## Bacteroides thetaiotaomicron BT_1218 (Abasic site processing protein (EC 3.4.-.-))

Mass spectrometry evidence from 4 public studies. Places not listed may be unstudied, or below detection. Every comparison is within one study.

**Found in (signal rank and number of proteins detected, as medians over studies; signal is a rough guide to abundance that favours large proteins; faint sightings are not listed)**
- cultured cells | #440 of 1900 (4 studies, 250 to 1100)
- cultured cells (Bacteroides thetaiotaomicron with Agathobacter rectalis) | #550 of 2000 (1 study)

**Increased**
- BT1221 (G6PDH) deletion vs wild type [whole cells of Bacteroides thetaiotaomicron VPI-5482]: 6.9× (n=6)
- rokA (glucokinase) deletion vs wild type [whole cells of Bacteroides thetaiotaomicron VPI-5482]: 7.9× (n=5)
- rokA deletion in ppGpp0 background vs ppGpp0 alone [whole cells of Bacteroides thetaiotaomicron VPI-5482]: 4.2× (n=6)

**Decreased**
- ppGpp0 in rokA deletion vs rokA deletion alone [whole cells of Bacteroides thetaiotaomicron VPI-5482]: 2.4× (n=5)